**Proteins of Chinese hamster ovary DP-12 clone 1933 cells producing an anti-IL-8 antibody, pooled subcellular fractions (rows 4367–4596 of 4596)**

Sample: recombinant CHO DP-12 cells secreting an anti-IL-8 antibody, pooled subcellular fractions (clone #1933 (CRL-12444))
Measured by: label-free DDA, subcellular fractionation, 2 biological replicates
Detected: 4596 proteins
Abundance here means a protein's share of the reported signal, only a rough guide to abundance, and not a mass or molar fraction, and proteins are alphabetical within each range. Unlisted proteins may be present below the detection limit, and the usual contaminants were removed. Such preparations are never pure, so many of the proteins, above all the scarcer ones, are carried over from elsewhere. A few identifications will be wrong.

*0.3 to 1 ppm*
H671_2g6371 GDP-L-fucose synthase
H671_3g10453 6-phosphofructo-2-kinase/fructose-2, 6-biphosphatase 3
H671_3g9036 CDP-diacylglycerol--inositol 3-phosphatidyltransferase
H671_3g9311 ELMO domain-containing protein 2
H671_3g9676 MAM domain-containing protein 2
H671_3g9714 Glycerophosphodiester phosphodiesterase 1
H671_4g11597 Cyclin-dependent kinase 2-associated protein 1
H671_4g12145 SAFB-like transcription modulator
H671_4g13408 Double-strand break repair protein MRE11A
H671_5g13890 WD repeat-containing protein 20
I79_000149 Mannosyltransferase
I79_000169 Protein GRINL1A
I79_000815 Synaptojanin-1
I79_000930 Nucleoporin NUP85
I79_001162 Required for meiotic nuclear division protein 1-like
I79_001382 Tumor necrosis factor receptor superfamily member 3
I79_001501 Receptor expression-enhancing protein
I79_001508 Zinc transporter ZIP14
I79_001555 Importin-11
I79_001564 Metastasis-associated protein MTA3
I79_001689 Carbohydrate sulfotransferase
I79_001709 ATP synthase mitochondrial F1 complex assembly factor 2
I79_001801 Optineurin
I79_001811 Protein FAM107B
I79_001971 NHS-like protein 1
I79_002016 STAGA complex 65 subunit gamma
I79_002102 PAB-dependent poly(A)-specific ribonuclease subunit 3
I79_002116 Ubiquitin carboxyl-terminal hydrolase 12
I79_002159 DNA repair endonuclease XPF
I79_002217 Negative elongation factor D
I79_002322 Myotubularin-related protein 14
I79_002336 RNA pseudouridylate synthase domain-containing protein 3
I79_002361 Sodium-independent sulfate anion transporter
I79_002469 Coiled-coil domain-containing protein 132
I79_002561 Transmembrane protein 214
I79_002774 Segment polarity protein dishevelled-like DVL-2
I79_003250 Phosphoinositide 3-kinase regulatory subunit 4
I79_003263 5-aminolevulinate synthase
I79_003278 Protein C1orf9-like
I79_003298 Roquin
I79_003422 Dihydrodipicolinate synthase-like, mitochondrial
I79_003432 Lysyl oxidase-like 4
I79_003611 Coiled-coil domain-containing protein 90A, mitochondrial
I79_004318 DNA repair protein RAD50
I79_004347 Protein transport protein Sec24A
I79_004611 Pogo transposable element with ZNF domain
I79_004911 Serine/threonine-protein kinase LATS1
I79_004950 TATA-binding protein-associated factor 172
I79_005015 Pantothenate kinase 2, mitochondrial
I79_005066 Transcriptional repressor p66 alpha
I79_005070 Transmembrane 6 superfamily member 2
I79_005209 Mitochondrial inner membrane protease ATP23
I79_005353 Nesprin-2
I79_005677 Sorting nexin-11
I79_005790 Spermatogenesis-defective protein 39 homolog
I79_006216 WD repeat-containing protein 44
I79_006293 TBC1 domain family member 2A
I79_006586 Cat eye syndrome critical region protein 5-like
I79_006714 Protein TANC1
I79_006846 Ubiquitin-conjugating enzyme E2 G2
I79_007003 Gametogenetin-binding protein 2
I79_007028 Alpha-catulin
I79_007111 Polypeptide N-acetylgalactosaminyltransferase 1
I79_007296 Plasminogen activator inhibitor 1
I79_007769 Canalicular multispecific organic anion transporter 2
I79_007965 Tuberin
I79_008014 FAD synthetase
I79_008140 DNA polymerase epsilon catalytic subunit A
I79_008199 Scaffold attachment factor B2
I79_008216 Alkylated DNA repair protein alkB-like 7
I79_008504 JmjC domain-containing protein C2orf60-like
I79_008516 Poly [ADP-ribose] polymerase
I79_008564 Thiamine-triphosphatase
I79_008574 Rho-related GTP-binding protein RhoB
I79_008761 Interferon-related developmental regulator 1
I79_008929 Cyclin G-associated kinase
I79_008996 Opioid growth factor receptor
I79_009034 Thioredoxin reductase 2, mitochondrial
I79_009387 Multidrug resistance-associated protein 1
I79_009401 Protein N-terminal asparagine amidohydrolase
I79_009555 Glutamine synthetase
I79_009630 GTP-binding protein Rit1
I79_009820 A-kinase anchor protein 11
I79_010050 UPF0600 protein C5orf51-like
I79_010334 59 kDa 2-5-oligoadenylate synthetase-like protein
I79_010338 Ankyrin repeat domain-containing protein 13A
I79_010478 Copine-2
I79_010763 Seryl-tRNA synthetase, mitochondrial
I79_010825 WD repeat-containing protein mio
I79_010839 Eukaryotic translation initiation factor 2-alpha kinase 3
I79_010881 Ubiquitin-conjugating enzyme E2 Z
I79_010908 [Pyruvate dehydrogenase [lipoamide]] kinase isozyme 2, mitochondrial
I79_010950 Amino acid transporter
I79_011237 Serine incorporator 1
I79_011291 Sterol regulatory element-binding protein cleavage-activating protein
I79_012018 Late secretory pathway protein AVL9-like
I79_012290 Presenilin
I79_012644 Gem-associated protein 7
I79_012709 Ceramide glucosyltransferase
I79_012957 Glutamine-dependent NAD(+) synthetase
I79_012965 FAS-associated death domain protein
I79_013079 Olfactomedin-like protein 3
I79_013211 Xylulose kinase
I79_013624 Ankyrin repeat and SAM domain-containing protein 1A
I79_013671 Pre-mRNA-splicing factor RBM22
I79_013684 Putative E3 ubiquitin-protein ligase MGRN1
I79_013867 Angiomotin-like protein 1
I79_013971 ATP-binding cassette sub-family D member 1
I79_013992 Gem-associated protein 6
I79_014232 Neuron navigator 3
I79_014418 Cyclic AMP-dependent transcription factor ATF-6 alpha
I79_014493 Putative E3 ubiquitin-protein ligase UBR7
I79_014634 F-box only protein 6
I79_014766 Maspardin
I79_015020 Transmembrane and coiled-coil domains protein 1
I79_015420 TOX high mobility group box family member 4
I79_015487 Elongation factor 1-alpha 1
I79_015546 [Pyruvate dehydrogenase [acetyl-transferring]]-phosphatase 1, mitochondrial
I79_015562 V-type proton ATPase subunit a
I79_015627 Zinc finger FYVE domain-containing protein 16
I79_015683 Mitogen-activated protein kinase kinase kinase 7-interacting protein 3
I79_015721 Biorientation of chromosomes in cell division protein 1-like
I79_015837 Malic enzyme
I79_015866 UPF0668 protein C10orf76
I79_015986 Cohesin subunit SA-2
I79_016026 Pleckstrin-likey domain-containing family A member 5
I79_016282 DNA repair protein XRCC1
I79_016851 NHS-like protein 2
I79_016909 Multiple epidermal growth factor-like domains 8
I79_016988 Ceruloplasmin
I79_017430 Selenoprotein M
I79_017620 Mitogen-activated protein kinase kinase kinase 7-interacting protein 1
I79_017759 Condensin-2 complex subunit H2
I79_018016 Coiled-coil domain-containing protein 102A
I79_018566 Amine oxidase
I79_018579 Putative Xaa-Pro aminopeptidase 3
I79_018637 WD repeat-containing protein 55
I79_019271 Serologically defined colon cancer antigen 3-like
I79_019783 Peroxisome assembly protein 12
I79_019800 Putative tRNA pseudouridine synthase Pus10
I79_020061 Carbonic anhydrase 5B, mitochondrial
I79_020140 Transmembrane protein 206
I79_020169 Serine/threonine-protein kinase Nek6
I79_020333 Mediator of RNA polymerase II transcription subunit 22
I79_020351 Phosphorylase b kinase gamma catalytic chain, testis/liver isoform
I79_020569 Trafficking protein particle complex subunit 9
I79_020682 Fanconi anemia group I protein-like
I79_020728 Tubulin-specific chaperone cofactor E-like protein
I79_020941 SLAIN motif-containing protein 2
I79_021162 N-acetyl-D-glucosamine kinase
I79_021989 Uncharacterized protein C6orf174-like
I79_022011 Laminin subunit alpha-2
I79_022283 Cation-transporting ATPase
I79_022647 Coiled-coil domain-containing protein 127
I79_022701 ATP-dependent RNA helicase DDX19B
I79_022730 Glucocorticoid receptor DNA-binding factor 1
I79_022875 Conserved oligomeric Golgi complex subunit 7
I79_023059 Peroxisomal membrane protein PMP34
I79_023219 Splicing factor, arginine/serine-rich 19
I79_023393 Semaphorin-4B
I79_023847 Zinc finger HIT domain-containing protein 2
I79_023849 Protein fat-free-like
I79_024265 Inner centromere protein
I79_024418 UPF0488 protein C8orf33-like
I79_024422 SPRY domain-containing protein 3
I79_024509 General transcription factor 3C polypeptide 3
I79_024605 Glucosamine-6-phosphate isomerase
I79_024698 UPF0688 protein C1orf174-like
I79_024724 Alpha-1,4 glucan phosphorylase
I79_024732 Inorganic pyrophosphatase 2, mitochondrial
I79_025189 Protein NDRG1
I79_025411 Alpha-1,4 glucan phosphorylase
I79_025676 Protein phosphatase 1 regulatory subunit 16A
I79_026160 Strumpellin
PANX Pannexin
PEX1 Peroxisomal ATPase PEX1

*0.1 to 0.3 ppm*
H671_1g1209 Macrophage colony-stimulating factor 1
H671_1g2680 Sorting nexin-7
H671_3g8743 Inactive hydroxysteroid dehydrogenase-like protein 1
H671_4g13216 Tetranectin
H671_xg20508 Phosphorylase b kinase regulatory subunit alpha, liver isoform
I79_000461 Glyceraldehyde-3-phosphate dehydrogenase
I79_001420 Atrophin-1
I79_001684 HEAT repeat-containing protein C7orf27
I79_001864 Putative hydrolase RBBP9
I79_002787 Proline-, glutamic acid-and leucine-rich protein 1
I79_003470 Mitotic checkpoint serine/threonine-protein kinase BUB1
I79_003725 AKT-interacting protein
I79_003755 WD repeat-containing protein 76
I79_004016 Phospholipase DDHD2
I79_004431 REST corepressor 3
I79_004551 OTU domain-containing protein 7B
I79_005812 Thymidine kinase 2, mitochondrial
I79_006314 Solute carrier family 53 member 1
I79_006318 Sulfhydryl oxidase
I79_006581 Coiled-coil domain-containing protein 77
I79_007485 Peroxisomal membrane protein 4
I79_007707 Retinoic acid receptor responder protein 2
I79_008181 Dipeptidyl peptidase 9
I79_009301 Artemin
I79_009564 Citrate synthase, mitochondrial
I79_009855 Oxysterol-binding protein
I79_010093 Salivary plasminogen activator alpha 2
I79_010218 Sprouty-related, EVH1 domain-containing protein 1
I79_010262 Haloacid dehalogenase-like hydrolase domain-containing protein 3
I79_010399 Ras-related protein Rab-43
I79_011906 Glyoxylate reductase/hydroxypyruvate reductase
I79_012199 Ras-related GTP-binding protein C
I79_012994 Neuroserpin
I79_013040 FAST kinase domain-containing protein 3
I79_013587 Cell division protein kinase 7
I79_013627 UHRF1-binding protein 1
I79_013678 Putative oxidoreductase GLYR1
I79_013862 Lamin-B2
I79_014687 UV radiation resistance-associated gene protein
I79_015867 Hermansky-Pudlak syndrome 6 protein homolog
I79_016426 Lysosomal thioesterase PPT2
I79_017149 Rab effector MyRIP
I79_018010 Kinesin-like protein
I79_018253 Ras-related protein Rab-27B
I79_019009 Low density lipoprotein receptor adapter protein 1
I79_019114 5-AMP-activated protein kinase subunit gamma-1
I79_020736 Cation-transporting ATPase
I79_021395 Putative TRAF4-associated factor 1
I79_022434 FLYWCH-type zinc finger-containing protein 1
I79_022666 Antigen KI-67
I79_022787 NADP-dependent malic enzyme, mitochondrial
I79_022940 Sorting nexin-27
I79_023100 DNA polymerase epsilon subunit 2
I79_024527 Pigment epithelium-derived factor